DAD1 (Dolichyl-diphosphooligosaccharide--protein glycosyltransferase subunit DAD1) in Homo sapiens (entries 1 to 228 of 912)

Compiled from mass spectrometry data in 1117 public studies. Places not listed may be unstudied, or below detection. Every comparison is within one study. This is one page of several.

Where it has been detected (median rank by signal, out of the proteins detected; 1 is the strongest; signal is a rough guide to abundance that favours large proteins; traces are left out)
jejunal enteroids  #30 of 6700 (1 study)
IMR-90 cells  #38 of 7500 (1 study)
jejunal mucosa  #74 of 6400 (1 study)
exocrine pancreas  #140 of 5800 (2 studies)
SW1463 cells  #180 of 8600 (1 study)
jejunal enterocytes  #150 of 6200 (1 study)
amniotic fluid cells  #140 of 2700 (1 study)
hepatic stellate cells  #250 of 6400 (1 study)
MFM223 and MDA-MB-231 cells  #300 of 6900 (1 study)
bile duct  #250 of 4600 (1 study)
cholangiocytes  #320 of 7500 (1 study)
neural stem cells  #350 of 8400 (2 studies, 270 to 440)
CD4+ CAR-T cells  #300 of 5100 (1 study)
leukemic stem/progenitor cells  #420 of 7800 (1 study)
OV231 cells  #410 of 7200 (1 study)
liver sinusoidal endothelial cells  #400 of 6800 (1 study)
gingival fibroblasts (Homo sapiens with Human alphaherpesvirus 1)  #360 of 5200 (1 study)
iPSC-derived midbrain progenitor cells  #420 of 6700 (1 study)
cultured cancer cells  #470 of 8300 (1 study)
PSN1 cells  #500 of 8900 (1 study)
HEK293A cells  #350 of 4400 (1 study)
mobilized peripheral blood CD34+ cells  #480 of 8300 (1 study)
H441 cells  #460 of 7600 (3 studies, 360 to 1600)
teratoma  #320 of 3400 (1 study)
colorectal adenoma  #390 of 5200 (2 studies, 240 to 540)
maternal-fetal contact region  #190 of 1200 (1 study)
neuroepithelial stem cells  #320 of 3200 (1 study)
bone marrow  #360 of 3800 (2 studies, 350 to 360)
blood outgrowth endothelial cells  #530 of 8300 (1 study)
liver metastasis  #500 of 7000 (1 study)
CD8+ CAR-T cells  #480 of 6400 (1 study)
liver endothelial cells  #560 of 8400 (1 study)
differentiated neurons  #350 of 3200 (1 study)
cardiac endothelial cells  #560 of 8400 (1 study)
gingival epithelial cells  #210 of 1100 (1 study)
brain endothelial cells  #600 of 8500 (1 study)
kidney endothelial cells  #600 of 8500 (1 study)
thoracic aorta  #540 of 6800 (1 study)
duodenum  #250 of 1500 (1 study)
lung endothelial cells  #600 of 8500 (1 study)
OE33 cells  #480 of 5500 (1 study)
arterial media  #170 of 670 (1 study)
Huh7 cells  #560 of 7000 (12 studies, middle half 480 to 1100)
SK-MEL-2 cells  #540 of 6600 (1 study)
rectal cancer  #420 of 4000 (1 study)
OVCAR-3 cells  #640 of 8700 (2 studies, 380 to 900)
placenta barrier model  #580 of 7000 (1 study)
endometrial organoids  #230 of 1100 (1 study)
carotid atherosclerotic plaque  #470 of 4400 (1 study)
PEO1 cells  #560 of 6300 (1 study)
embryo  #250 of 1200 (1 study)
myotubes  #440 of 3700 (2 studies, 420 to 460)
SW480 cells  #610 of 6900 (5 studies, 330 to 1500)
HT-29 cells  #630 of 7500 (5 studies, 320 to 2200)
transplanted colon organoids  #510 of 4700 (1 study)
iPSC-derived cardiomyocyte differentiation culture  #490 of 4400 (1 study)
RD cells  #660 of 7700 (2 studies, 310 to 1000)
LX-2 cells  #640 of 7300 (2 studies, 510 to 770)
mature scar  #280 of 1400 (1 study)
pelvis  #560 of 5400 (1 study)
KGN cells  #490 of 4100 (3 studies, 470 to 1600)
iPSC-derived dopaminergic neurons  #730 of 8800 (1 study)
umbilical vein endothelial cells  #580 of 5600 (4 studies, 280 to 3500)
macrophages  #470 of 3600 (2 studies, 140 to 800)
AC16 cells  #640 of 6500 (2 studies, 290 to 980)
colon goblet cells  #660 of 6800 (1 study)
pheochromocytoma cells  #480 of 3600 (1 study)
prostate cancer organoids  #670 of 7100 (1 study)
NT2 cells  #630 of 6100 (2 studies, 360 to 900)
articular chondrocytes  #700 of 7200 (1 study)
HepG2 cells  #640 of 5800 (21 studies, middle half 480 to 1100)
MDA-MB-415 cells  #540 of 4000 (1 study)
BEAS-2B cells  #610 of 5100 (2 studies, 430 to 790)
sperm  #580 of 4500 (6 studies, 210 to 880)
skin organoid epidermis  #720 of 7100 (1 study)
temporal artery  #560 of 4200 (1 study)
A2780 cells  #750 of 7300 (3 studies, 380 to 3500)
brain microvascular endothelial cells  #610 of 4900 (5 studies, 480 to 790)
HCC1937 cells  #560 of 4100 (1 study)
MOLM-13 cells  #680 of 5800 (3 studies, 360 to 2000)
hepatocytes  #530 of 3500 (7 studies, 240 to 1200)
fibroblasts  #610 of 4700 (3 studies, 400 to 1200)
iPSC-derived midbrain dopaminergic neurons  #740 of 6800 (2 studies, 450 to 1000)
olfactory mucosa  #520 of 3300 (1 study)
astrocytes  #580 of 4000 (3 studies, 320 to 2600)
LPS141 cells  #740 of 6600 (1 study)
EA.hy926 cells  #810 of 7900 (2 studies, 620 to 1000)
adrenal gland  #730 of 6300 (3 studies, 370 to 1300)
skull  #600 of 4200 (2 studies)
vertebra  #700 of 5700 (1 study)
HepAD38 cells  #620 of 4400 (1 study)
monocyte-derived macrophages  #710 of 5700 (6 studies, 340 to 2100)
BE(2)-C cells  #810 of 7400 (1 study)
Huh7 cells (Homo sapiens with Dengue virus)  #400 of 1800 (1 study)
ChiPS4 cells  #590 of 3900 (1 study)
NUGC-4 cells  #460 of 2300 (1 study)
MKN45 cells  #470 of 2400 (1 study)
prostate  #650 of 4700 (2 studies, 390 to 920)
patient-derived tumoroids  #790 of 6600 (1 study)
RERF-LC-KJ cells  #560 of 3300 (1 study)
intrahepatic cholangiocarcinoma cell lines  #510 of 2700 (1 study)
iPSC-derived microglia  #800 of 6500 (3 studies, 700 to 3800)
RMG-1 cells  #500 of 2500 (1 study)
lung alveoli  #420 of 1700 (1 study)
SK-HEP-1 cells  #610 of 3600 (1 study)
microglia  #860 of 7200 (1 study)
HEK293 Flp-In cells  #950 of 8400 (1 study)
KURAMOCHI cells  #740 of 5100 (1 study)
iPSC-derived cardiomyocytes  #710 of 4600 (6 studies, 410 to 1700)
hepatocyte-like cells  #600 of 3300 (1 study)
gastric tumor tissue  #410 of 1500 (1 study)
U251 cells  #790 of 5400 (3 studies, 420 to 1600)
Flp-In T-REx 293 cells  #970 of 8300 (1 study)
OV81.2 cells  #910 of 7200 (1 study)
2-cell embryo  #840 of 6100 (1 study)
HT-1080 cells  #760 of 5000 (5 studies, 360 to 1700)
lung adenocarcinoma cells  #910 of 7100 (2 studies, 570 to 1200)
skeletal muscle myotubes  #650 of 3600 (1 study)
pancreas  #740 of 4500 (5 studies, 650 to 770)
SK-OV-3 cells  #790 of 4900 (2 studies, 630 to 940)
AMO-1 cells  #820 of 5300 (1 study)
skeletal muscle fibers  #480 of 1800 (3 studies, 440 to 1200)
LS1034 cells  #1000 of 7900 (1 study)
AGS cells  #830 of 5300 (3 studies, 560 to 960)
dermis  #570 of 2500 (2 studies, 290 to 860)
HaCaT cells  #830 of 5200 (4 studies, 370 to 1500)
ovary  #690 of 3600 (2 studies, 630 to 750)
NIH:OVCAR-3 cells  #810 of 4900 (1 study)
IGROV1 cells  #830 of 5200 (1 study)
occipital artery  #750 of 4200 (1 study)
HUVEC  #930 of 6500 (5 studies, 600 to 3100)
glioblastoma cells  #820 of 5000 (6 studies, 400 to 4100)
NCI-H23 cells  #860 of 5400 (2 studies, 580 to 1100)
gastric tumor stroma  #460 of 1500 (1 study)
SNU-387 cells  #930 of 6300 (2 studies, 460 to 1400)
placenta  #590 of 2500 (1 study)
Huh7 cells (Homo sapiens with Zika virus)  #510 of 1800 (1 study)
HSC-6 cells  #680 of 3200 (1 study)
SaOS-2 cells  #880 of 5400 (2 studies, 840 to 920)
A375R cells  #900 of 5600 (1 study)
ABC-1 cells  #690 of 3300 (1 study)
liver  #830 of 4700 (18 studies, middle half 490 to 1000)
EGI-1 cells  #920 of 5800 (1 study)
dermal fibroblasts  #860 of 5000 (9 studies, middle half 420 to 2000)
telencephalic organoids  #940 of 5900 (1 study)
LS174T cells  #950 of 6000 (1 study)
iPSC-derived neurons  #1000 of 6900 (5 studies, 340 to 1600)
T24 cells  #940 of 5700 (3 studies, 740 to 3400)
T cells  #780 of 4000 (7 studies, 430 to 2700)
A431 cells  #970 of 6200 (4 studies, 480 to 2600)
Huh7 cells (Homo sapiens with Poliovirus)  #520 of 1800 (1 study)
meninges  #690 of 3100 (1 study)
KM12C cells  #1000 of 6800 (1 study)
1411H cells  #570 of 2100 (1 study)
iPSC-derived astrocytes  #1000 of 6800 (4 studies, 730 to 1400)
pancreatic tumor epithelium  #710 of 3200 (1 study)
HEL cells  #940 of 5500 (1 study)
HFE145 cells  #620 of 2400 (1 study)
pancreatic duct-like organoids  #820 of 4200 (1 study)
BT-20 cells  #990 of 6000 (2 studies, 290 to 1700)
iPSC-derived cardiac cells  #1100 of 6800 (1 study)
endothelial colony forming cells  #1200 of 8300 (1 study)
endometrium  #800 of 4000 (1 study)
peripheral blood leukemia cells  #960 of 5600 (3 studies, 790 to 1000)
Huh-7 Lunet cells  #660 of 2700 (1 study)
gastric cancer cell lines  #1100 of 7500 (1 study)
Calu-3 cells  #1100 of 7400 (2 studies, 580 to 1600)
germinal vesicle oocytes  #1000 of 6000 (1 study)
HL-60 cells  #870 of 4600 (6 studies, 260 to 3800)
prostate cancer cells  #1100 of 7100 (3 studies, 780 to 4100)
blastocyst  #980 of 5800 (1 study)
SCC-25 cells  #740 of 3300 (1 study)
hTERT-BJ-5ta fibroblasts  #630 of 2300 (1 study)
HSMM-C3 cells  #840 of 4100 (1 study)
peripheral blood AML blasts  #980 of 5500 (1 study)
craniopharyngioma  #790 of 3600 (1 study)
honeycomb cyst airway  #790 of 3500 (1 study)
NCI-H660 cells  #1300 of 9500 (1 study)
MUTZ-3 cells  #860 of 4200 (1 study)
enteroids  #1100 of 6300 (1 study)
Calu-3 cells (Homo sapiens with Severe acute respiratory syndrome coronavirus 2)  #1200 of 7400 (3 studies, 590 to 1900)
HFF-1 cells  #920 of 4700 (4 studies, 300 to 1300)
small airway  #690 of 2600 (1 study)
OE19 cells  #770 of 3200 (1 study)
HMy2.C1R cells  #1200 of 7700 (1 study)
trophectoderm-like cells  #1300 of 8600 (1 study)
head and neck squamous cell carcinoma tumor  #1300 of 9200 (1 study)
GAMG cells  #1100 of 7000 (2 studies, 1100 to 1200)
SK-MEL-147 cells  #1200 of 8000 (1 study)
glioma stem cells  #1300 of 8500 (2 studies, 1000 to 1500)
MNT-1 cells  #1100 of 5800 (2 studies, 530 to 1600)
bone marrow stromal stem cells  #840 of 3700 (1 study)
MV4-11 cells  #1100 of 6300 (6 studies, 210 to 2600)
CuFi-5 cells  #840 of 3700 (1 study)
Huh7 xenograft tumor (Homo sapiens with Mus musculus)  #920 of 4400 (1 study)
thyroid gland  #880 of 4000 (3 studies, 470 to 1900)
NCI-H292 cells  #630 of 2000 (1 study)
MM1 cells  #1100 of 5900 (3 studies, 480 to 2000)
colon cancer cells  #1100 of 6100 (1 study)
aortic endothelial cells  #1100 of 6100 (2 studies, 600 to 1600)
amnion  #650 of 2100 (1 study)
primary hepatocytes  #1000 of 4900 (3 studies, 580 to 1200)
MCF10A cells  #1200 of 6800 (6 studies, 500 to 2600)
pluripotent stem cells  #1100 of 5600 (1 study)
BLM cells  #1300 of 7700 (1 study)
K562 cells  #1100 of 6000 (18 studies, middle half 780 to 2400)
neural progenitor cells  #1200 of 6500 (2 studies, 1100 to 1300)
fibroblastic foci  #650 of 2000 (2 studies, 380 to 920)
KM12SM cells  #1200 of 6700 (1 study)
CaOV3 cells  #1000 of 5000 (1 study)
hepatic progenitor cells  #850 of 3400 (1 study)
granulosa cells  #930 of 4000 (4 studies, 240 to 2200)
epithelium overlying fibroblastic foci  #740 of 2500 (1 study)
bone marrow mesenchymal stromal cells  #1000 of 4800 (2 studies, 390 to 1600)
AML blasts  #1100 of 5800 (2 studies, 980 to 1300)
colon  #970 of 4300 (6 studies, 380 to 2000)
Hs 578T cells  #1100 of 5800 (1 study)
CD8+ T cell clones  #790 of 2800 (1 study)
CD4+ T cells  #1300 of 7700 (3 studies, 850 to 1400)
hepatocyte spheroids  #840 of 3200 (3 studies, 600 to 1100)
intestinal organoid monolayers (Homo sapiens with microbial community)  #1200 of 6300 (1 study)
LN-18 cells  #710 of 2300 (1 study)
breast tumor  #990 of 4400 (6 studies, 340 to 2900)
HGEK-16 gingival keratinocytes (Homo sapiens with Aggregatibacter aphrophilus)  #870 of 3300 (1 study)
H4 neuroglioma cells  #890 of 3500 (1 study)
exocrine pancreas parenchyma  #750 of 2500 (1 study)
ES-2 cells  #1000 of 4800 (1 study)
skin fibroblasts  #990 of 4300 (8 studies, middle half 670 to 1200)